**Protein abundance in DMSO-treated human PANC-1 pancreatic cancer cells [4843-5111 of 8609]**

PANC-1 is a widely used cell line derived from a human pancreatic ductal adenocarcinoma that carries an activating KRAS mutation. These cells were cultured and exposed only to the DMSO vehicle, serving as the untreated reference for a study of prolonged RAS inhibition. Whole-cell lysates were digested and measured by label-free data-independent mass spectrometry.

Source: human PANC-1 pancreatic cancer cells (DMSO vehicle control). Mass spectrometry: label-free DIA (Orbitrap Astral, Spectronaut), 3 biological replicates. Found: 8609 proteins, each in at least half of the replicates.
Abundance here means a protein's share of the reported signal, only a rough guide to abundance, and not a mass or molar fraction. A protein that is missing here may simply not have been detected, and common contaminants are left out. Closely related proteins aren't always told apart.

4843. AMFR (E3 ubiquitin-protein ligase AMFR)  18 ppm
4844. ARAF (Serine/threonine-protein kinase A-Raf)  18 ppm
4845. RC3H2 (Roquin-2)  18 ppm
4846. HSD17B11 (Estradiol 17-beta-dehydrogenase 11)  18 ppm
4847. PNKP (Bifunctional polynucleotide phosphatase/kinase)  18 ppm
4848. ESRP2 (Epithelial splicing regulatory protein 2)  18 ppm
4849. SGF29 (SAGA-associated factor 29)  18 ppm
4850. POLR2J/POLR2J3 (DNA-directed RNA polymerase II subunit RPB11-a)  18 ppm
4851. F11R (Junctional adhesion molecule A)  18 ppm
4852. RASAL2 (Ras GTPase-activating protein nGAP)  18 ppm
4853. INTS4 (Integrator complex subunit 4)  18 ppm
4854. PHF14 (PHD finger protein 14)  18 ppm
4855. ATM (Serine-protein kinase ATM)  18 ppm
4856. SEZ6L2 (Seizure 6-like protein 2)  18 ppm
4857. TSEN2 (tRNA-splicing endonuclease subunit Sen2)  18 ppm
4858. SRCAP (Helicase SRCAP)  18 ppm
4859. CHAC2 (Glutathione-specific gamma-glutamylcyclotransferase 2)  18 ppm
4860. ZGPAT (Zinc finger CCCH-type with G patch domain-containing protein)  18 ppm
4861. UQCC4 (Ubiquinol-cytochrome c reductase complex assembly factor 4)  18 ppm
4862. KYAT1 (Kynurenine--oxoglutarate transaminase 1)  18 ppm
4863. CXorf38 (Uncharacterized protein CXorf38)  18 ppm
4864. SPAG1 (Sperm-associated antigen 1)  18 ppm
4865. MARCHF5 (E3 ubiquitin-protein ligase MARCHF5)  18 ppm
4866. PARD3 (Partitioning defective 3 homolog)  18 ppm
4867. TAF6 (Transcription initiation factor TFIID subunit 6)  18 ppm
4868. B3GNT7 (UDP-GlcNAc:betaGal beta-1,3-N-acetylglucosaminyltransferase 7)  18 ppm
4869. TRIM37 (E3 ubiquitin-protein ligase TRIM37)  18 ppm
4870. TCIRG1 (V-type proton ATPase 116 kDa subunit a 3)  18 ppm
4871. CUX1 (Protein CASP)  18 ppm
4872. MTHFSD (Methenyltetrahydrofolate synthase domain-containing protein)  18 ppm
4873. GINS4 (DNA replication complex GINS protein SLD5)  18 ppm
4874. CCDC25 (Coiled-coil domain-containing protein 25)  18 ppm
4875. ASRGL1 (Isoaspartyl peptidase/L-asparaginase)  18 ppm
4876. WDR89 (WD repeat-containing protein 89)  18 ppm
4877. RAB5IF (GEL complex subunit OPTI)  18 ppm
4878. TRADD (Tumor necrosis factor receptor type 1-associated DEATH domain protein)  18 ppm
4879. DELE1 (DAP3-binding cell death enhancer 1)  18 ppm
4880. TASOR2 (Protein TASOR 2)  18 ppm
4881. RAI1 (Retinoic acid-induced protein 1)  18 ppm
4882. MTO1 (5-taurinomethyluridine-[tRNA] synthase subunit MTO1, mitochondrial)  18 ppm
4883. VPS25 (Vacuolar protein-sorting-associated protein 25)  18 ppm
4884. ZNF706 (Zinc finger protein 706)  18 ppm
4885. DNAH5 (Dynein axonemal heavy chain 5)  18 ppm
4886. CYBC1 (Cytochrome b-245 chaperone 1)  18 ppm
4887. TMUB2 (Transmembrane and ubiquitin-like domain-containing protein 2)  18 ppm
4888. DAGLB (Diacylglycerol lipase-beta)  18 ppm
4889. HEMK2 (Methyltransferase HEMK2)  18 ppm
4890. MINDY3 (Ubiquitin carboxyl-terminal hydrolase MINDY-3)  18 ppm
4891. CTNNAL1 (Alpha-catulin)  18 ppm
4892. KBTBD4 (Kelch repeat and BTB domain-containing protein 4)  18 ppm
4893. COG6 (Conserved oligomeric Golgi complex subunit 6)  18 ppm
4894. PARL (Presenilin-associated rhomboid-like protein, mitochondrial)  18 ppm
4895. PCCB (Propionyl-CoA carboxylase beta chain, mitochondrial)  18 ppm
4896. FHL1 (Four and a half LIM domains protein 1)  18 ppm
4897. DENND2B (DENN domain-containing protein 2B)  18 ppm
4898. MELK (Maternal embryonic leucine zipper kinase)  18 ppm
4899. XYLB (Xylulose kinase)  18 ppm
4900. CCDC192 (Coiled-coil domain-containing protein 192)  18 ppm
4901. INPP5F (Phosphatidylinositide phosphatase SAC2)  18 ppm
4902. SGPP1 (Sphingosine-1-phosphate phosphatase 1)  18 ppm
4903. ASCC2 (Activating signal cointegrator 1 complex subunit 2)  18 ppm
4904. TDP2 (Tyrosyl-DNA phosphodiesterase 2)  18 ppm
4905. AP4B1 (AP-4 complex subunit beta-1)  18 ppm
4906. DYRK1B (Dual specificity tyrosine-phosphorylation-regulated kinase 1B)  18 ppm
4907. PRRC2B (Protein PRRC2B)  18 ppm
4908. ZWINT (Outer kinetochore KNL1 complex subunit ZWINT)  18 ppm
4909. MED16 (Mediator of RNA polymerase II transcription subunit 16)  18 ppm
4910. MAP4K5 (Mitogen-activated protein kinase kinase kinase kinase 5)  18 ppm
4911. VPS39 (Vam6/Vps39-like protein)  18 ppm
4912. NME6 (Nucleoside diphosphate kinase 6)  18 ppm
4913. DCAF16 (DDB1- and CUL4-associated factor 16)  18 ppm
4914. NDUFC1 (NADH dehydrogenase [ubiquinone] 1 subunit C1, mitochondrial)  18 ppm
4915. SUN2 (SUN domain-containing protein 2)  18 ppm
4916. INTS2 (Integrator complex subunit 2)  18 ppm
4917. FAM8A1 (Protein FAM8A1)  18 ppm
4918. TOR1A (Torsin-1A)  18 ppm
4919. ELP4 (Elongator complex protein 4)  18 ppm
4920. ZBTB48 (Zinc finger and BTB domain-containing protein 48)  18 ppm
4921. ARK2N (Protein ARK2N)  18 ppm
4922. HIP1 (Huntingtin-interacting protein 1)  18 ppm
4923. TRAPPC13 (Trafficking protein particle complex subunit 13)  18 ppm
4924. USP34 (Ubiquitin carboxyl-terminal hydrolase 34)  18 ppm
4925. SDHAF3 (Succinate dehydrogenase assembly factor 3, mitochondrial)  18 ppm
4926. ZCCHC3 (Zinc finger CCHC domain-containing protein 3)  18 ppm
4927. COG2 (Conserved oligomeric Golgi complex subunit 2)  18 ppm
4928. MITD1 (MIT domain-containing protein 1)  18 ppm
4929. MTCL2 (Microtubule cross-linking factor 2)  18 ppm
4930. TOMM5 (Mitochondrial import receptor subunit TOM5 homolog)  18 ppm
4931. POLE2 (DNA polymerase epsilon subunit 2)  18 ppm
4932. EXOC6B (Exocyst complex component 6B)  18 ppm
4933. SNX11 (Sorting nexin-11)  17 ppm
4934. UQCC3 (Ubiquinol-cytochrome-c reductase complex assembly factor 3)  17 ppm
4935. SLC30A7 (Zinc transporter 7)  17 ppm
4936. IFT22 (Intraflagellar transport protein 22 homolog)  17 ppm
4937. VPS26C (Vacuolar protein sorting-associated protein 26C)  17 ppm
4938. TBC1D5 (TBC1 domain family member 5)  17 ppm
4939. HECTD3 (E3 ubiquitin-protein ligase HECTD3)  17 ppm
4940. ARHGAP5 (Rho GTPase-activating protein 5)  17 ppm
4941. NFXL1 (NF-X1-type zinc finger protein NFXL1)  17 ppm
4942. MAPDA (N6-Methyl-AMP deaminase)  17 ppm
4943. C19orf47 (Uncharacterized protein C19orf47)  17 ppm
4944. ATN1 (Atrophin-1)  17 ppm
4945. NAA35 (N-alpha-acetyltransferase 35, NatC auxiliary subunit)  17 ppm
4946. ZMYM2 (Zinc finger MYM-type protein 2)  17 ppm
4947. ELP6 (Elongator complex protein 6)  17 ppm
4948. MAK16 (Protein MAK16 homolog)  17 ppm
4949. TYW3 (tRNA wybutosine-synthesizing protein 3 homolog)  17 ppm
4950. PIGU (GPI-anchor transamidase component PIGU)  17 ppm
4951. RELB (Transcription factor RelB)  17 ppm
4952. ARL6 (ADP-ribosylation factor-like protein 6)  17 ppm
4953. MIA2 (Melanoma inhibitory activity protein 2)  17 ppm
4954. AVEN (Cell death regulator Aven)  17 ppm
4955. ATF2 (Cyclic AMP-dependent transcription factor ATF-2)  17 ppm
4956. POLG (DNA polymerase subunit gamma-1)  17 ppm
4957. CHML (Rab proteins geranylgeranyltransferase component A 2)  17 ppm
4958. BIRC3 (Baculoviral IAP repeat-containing protein 3)  17 ppm
4959. PIK3C2A (Phosphatidylinositol 4-phosphate 3-kinase C2 domain-containing subunit alpha)  17 ppm
4960. NUB1 (NEDD8 ultimate buster 1)  17 ppm
4961. TWSG1 (Twisted gastrulation protein homolog 1)  17 ppm
4962. VEZF1 (Vascular endothelial zinc finger 1)  17 ppm
4963. NRF1 (Nuclear respiratory factor 1)  17 ppm
4964. ATP11B (Phospholipid-transporting ATPase IF)  17 ppm
4965. DCP2 (m7GpppN-mRNA hydrolase)  17 ppm
4966. IMPACT (Protein IMPACT)  17 ppm
4967. CDAN1 (Codanin-1)  17 ppm
4968. RETREG2 (Reticulophagy regulator 2)  17 ppm
4969. CARS2 (Probable cysteine--tRNA ligase, mitochondrial)  17 ppm
4970. TUSC2 (Tumor suppressor candidate 2)  17 ppm
4971. MTERF4 (Transcription termination factor 4, mitochondrial)  17 ppm
4972. RPS19BP1 (Active regulator of SIRT1)  17 ppm
4973. XPR1 (Solute carrier family 53 member 1)  17 ppm
4974. SHB (SH2 domain-containing adapter protein B)  17 ppm
4975. EMC9 (ER membrane protein complex subunit 9)  17 ppm
4976. NAA38 (N-alpha-acetyltransferase 38, NatC auxiliary subunit)  17 ppm
4977. CRTC2 (CREB-regulated transcription coactivator 2)  17 ppm
4978. TCEAL1 (Transcription elongation factor A protein-like 1)  17 ppm
4979. ABHD12 (Lysophosphatidylserine lipase ABHD12)  17 ppm
4980. AKAP10 (A-kinase anchor protein 10, mitochondrial)  17 ppm
4981. GMDS (GDP-mannose 4,6 dehydratase)  17 ppm
4982. N4BP2 (NEDD4-binding protein 2)  17 ppm
4983. SMAD2 (Mothers against decapentaplegic homolog 2)  17 ppm
4984. KDM6A (Lysine-specific demethylase 6A)  17 ppm
4985. HAPLN3 (Hyaluronan and proteoglycan link protein 3)  17 ppm
4986. LIN52 (Protein lin-52 homolog)  17 ppm
4987. MEAK7 (MTOR-associated protein MEAK7)  17 ppm
4988. C3orf38 (Uncharacterized protein C3orf38)  17 ppm
4989. NHSL3 (NHS-like protein 3)  17 ppm
4990. ATXN3 (Ataxin-3)  17 ppm
4991. FECH (Ferrochelatase, mitochondrial)  17 ppm
4992. NDUFB9 (NADH dehydrogenase [ubiquinone] 1 beta subcomplex subunit 9)  17 ppm
4993. GCSH (Glycine cleavage system H protein, mitochondrial)  17 ppm
4994. PRNP (Major prion protein)  17 ppm
4995. MICOS10 (MICOS complex subunit MIC10)  17 ppm
4996. UBE2F (NEDD8-conjugating enzyme UBE2F)  17 ppm
4997. LOXL2 (Lysyl oxidase homolog 2)  17 ppm
4998. SIRT5 (NAD-dependent protein deacylase sirtuin-5, mitochondrial)  17 ppm
4999. TRERF1 (Transcriptional-regulating factor 1)  17 ppm
5000. YIPF6 (Protein YIPF6)  17 ppm
5001. FARS2 (Phenylalanine--tRNA ligase, mitochondrial)  17 ppm
5002. INTS9 (Integrator complex subunit 9)  17 ppm
5003. SORL1 (Sortilin-related receptor)  17 ppm
5004. ABCA13 (ATP-binding cassette sub-family A member 13)  17 ppm
5005. NT5DC2 (5'-nucleotidase domain-containing protein 2)  17 ppm
5006. FAM20B (Glycosaminoglycan xylosylkinase)  17 ppm
5007. MET (Hepatocyte growth factor receptor)  17 ppm
5008. TUT7 (Terminal uridylyltransferase 7)  17 ppm
5009. SELENOO (Protein adenylyltransferase SelO, mitochondrial)  17 ppm
5010. MDP1 (Magnesium-dependent phosphatase 1)  17 ppm
5011. SMARCAL1 (SWI/SNF-related matrix-associated actin-dependent regulator of chromatin subfamily A-like protein 1)  17 ppm
5012. TAF2 (Transcription initiation factor TFIID subunit 2)  17 ppm
5013. GORASP1 (Golgi reassembly-stacking protein 1)  17 ppm
5014. ARID1B (AT-rich interactive domain-containing protein 1B)  17 ppm
5015. ACSS1 (Acetyl-coenzyme A synthetase 2-like, mitochondrial)  17 ppm
5016. TSR3 (18S rRNA aminocarboxypropyltransferase)  17 ppm
5017. LYRM2 (LYR motif-containing protein 2)  17 ppm
5018. COQ5 (2-methoxy-6-polyprenyl-1,4-benzoquinol methylase, mitochondrial)  17 ppm
5019. TRMT2A (tRNA (uracil-5-)-methyltransferase homolog A)  17 ppm
5020. FAIM (Fas apoptotic inhibitory molecule 1)  17 ppm
5021. CACUL1 (CDK2-associated and cullin domain-containing protein 1)  17 ppm
5022. PANX1 (Pannexin-1)  17 ppm
5023. ALS2 (Alsin)  17 ppm
5024. GPAT3 (Glycerol-3-phosphate acyltransferase 3)  17 ppm
5025. RAB2B (Ras-related protein Rab-2B)  17 ppm
5026. THEM4 (Acyl-coenzyme A thioesterase THEM4)  17 ppm
5027. MICAL3 ([F-actin]-monooxygenase MICAL3)  17 ppm
5028. WDCP (WD repeat and coiled-coil-containing protein)  17 ppm
5029. TRNAU1AP (tRNA selenocysteine 1-associated protein 1)  17 ppm
5030. PDCD4 (Programmed cell death protein 4)  17 ppm
5031. RELL1 (RELT-like protein 1)  17 ppm
5032. KRAS (GTPase KRas)  17 ppm
5033. PRAME (Melanoma antigen preferentially expressed in tumors)  17 ppm
5034. MORC3 (MORC family CW-type zinc finger protein 3)  17 ppm
5035. TRIT1 (tRNA dimethylallyltransferase)  17 ppm
5036. DCAF15 (DDB1- and CUL4-associated factor 15)  17 ppm
5037. FAM168A (Protein FAM168A)  17 ppm
5038. DNAJB14 (DnaJ homolog subfamily B member 14)  17 ppm
5039. PI4KB (Phosphatidylinositol 4-kinase beta)  17 ppm
5040. NXT2 (NTF2-related export protein 2)  17 ppm
5041. SGTB (Small glutamine-rich tetratricopeptide repeat-containing protein beta)  17 ppm
5042. KCTD9 (BTB/POZ domain-containing protein KCTD9)  17 ppm
5043. BPTF (Nucleosome-remodeling factor subunit BPTF)  17 ppm
5044. PLEKHA1 (Pleckstrin homology domain-containing family A member 1)  17 ppm
5045. FIGNL1 (Fidgetin-like protein 1)  17 ppm
5046. NISCH (Nischarin)  17 ppm
5047. RCN3 (Reticulocalbin-3)  17 ppm
5048. CDIPT (CDP-diacylglycerol--inositol 3-phosphatidyltransferase)  17 ppm
5049. INCENP (Inner centromere protein)  17 ppm
5050. AMOTL2 (Angiomotin-like protein 2)  17 ppm
5051. CCNDBP1 (Cyclin-D1-binding protein 1)  17 ppm
5052. ANAPC5 (Anaphase-promoting complex subunit 5)  17 ppm
5053. SRC (Proto-oncogene tyrosine-protein kinase Src)  17 ppm
5054. RANGRF (Ran guanine nucleotide release factor)  16 ppm
5055. MAGED1 (Melanoma-associated antigen D1)  16 ppm
5056. APPL2 (DCC-interacting protein 13-beta)  16 ppm
5057. KLHL14 (Kelch-like protein 14)  16 ppm
5058. MED9 (Mediator of RNA polymerase II transcription subunit 9)  16 ppm
5059. NFATC2IP (NFATC2-interacting protein)  16 ppm
5060. SUSD5 (Sushi domain-containing protein 5)  16 ppm
5061. NDUFAF5 (Arginine-hydroxylase NDUFAF5, mitochondrial)  16 ppm
5062. PTPRJ (Receptor-type tyrosine-protein phosphatase eta)  16 ppm
5063. MTFR1L (Mitochondrial fission regulator 1-like)  16 ppm
5064. RPUSD4 (Pseudouridylate synthase RPUSD4, mitochondrial)  16 ppm
5065. SLC39A14 (Metal cation symporter ZIP14)  16 ppm
5066. COQ8B (Atypical kinase COQ8B, mitochondrial)  16 ppm
5067. VPS51 (Vacuolar protein sorting-associated protein 51 homolog)  16 ppm
5068. ECSIT (Evolutionarily conserved signaling intermediate in Toll pathway, mitochondrial)  16 ppm
5069. CHKA (Choline kinase alpha)  16 ppm
5070. UBE2H (Ubiquitin-conjugating enzyme E2 H)  16 ppm
5071. MON1B (Vacuolar fusion protein MON1 homolog B)  16 ppm
5072. C1orf122 (Uncharacterized protein C1orf122)  16 ppm
5073. BCL7B (B-cell CLL/lymphoma 7 protein family member B)  16 ppm
5074. PPARD (Peroxisome proliferator-activated receptor delta)  16 ppm
5075. TMTC3 (Protein O-mannosyl-transferase TMTC3)  16 ppm
5076. RSBN1L (Lysine-specific demethylase RSBN1L)  16 ppm
5077. DERA (Deoxyribose-phosphate aldolase)  16 ppm
5078. SMPD2 (Sphingomyelin phosphodiesterase 2)  16 ppm
5079. COX7A2L (Cytochrome c oxidase subunit 7A2-like, mitochondrial)  16 ppm
5080. MED12 (Mediator of RNA polymerase II transcription subunit 12)  16 ppm
5081. MED4 (Mediator of RNA polymerase II transcription subunit 4)  16 ppm
5082. MTMR6 (Phosphatidylinositol-3,5-bisphosphate 3-phosphatase MTMR6)  16 ppm
5083. SERINC3 (Serine incorporator 3)  16 ppm
5084. ALKBH2 (DNA oxidative demethylase ALKBH2)  16 ppm
5085. TBC1D22A (TBC1 domain family member 22A)  16 ppm
5086. MPDZ (Multiple PDZ domain protein)  16 ppm
5087. RUFY2 (RUN and FYVE domain-containing protein 2)  16 ppm
5088. FAM98C (Protein FAM98C)  16 ppm
5089. ENDOD1 (Endonuclease domain-containing 1 protein)  16 ppm
5090. NABP2 (SOSS complex subunit B1)  16 ppm
5091. FAAP100 (Fanconi anemia core complex-associated protein 100)  16 ppm
5092. TBP (TATA-box-binding protein)  16 ppm
5093. SLC4A7 (Sodium bicarbonate cotransporter 3)  16 ppm
5094. GCC2 (GRIP and coiled-coil domain-containing protein 2)  16 ppm
5095. IGFBP2 (Insulin-like growth factor-binding protein 2)  16 ppm
5096. TMEM147 (BOS complex subunit TMEM147)  16 ppm
5097. MANBA (Beta-mannosidase)  16 ppm
5098. AXL (Tyrosine-protein kinase receptor UFO)  16 ppm
5099. MTRES1 (Mitochondrial transcription rescue factor 1)  16 ppm
5100. RIOK1 (Serine/threonine-protein kinase RIO1)  16 ppm
5101. IFI30 (Gamma-interferon-inducible lysosomal thiol reductase)  16 ppm
5102. MLST8 (Target of rapamycin complex subunit LST8)  16 ppm
5103. TRIM27 (Zinc finger protein RFP)  16 ppm
5104. GINS3 (DNA replication complex GINS protein PSF3)  16 ppm
5105. EHHADH (Peroxisomal bifunctional enzyme)  16 ppm
5106. RIC8B (Chaperone Ric-8B)  16 ppm
5107. SLC5A3 (Sodium/myo-inositol cotransporter)  16 ppm
5108. NAGA (Alpha-N-acetylgalactosaminidase)  16 ppm
5109. DVL3 (Segment polarity protein dishevelled homolog DVL-3)  16 ppm
5110. CWF19L2 (CWF19-like protein 2)  16 ppm
5111. INIP (SOSS complex subunit C)  16 ppm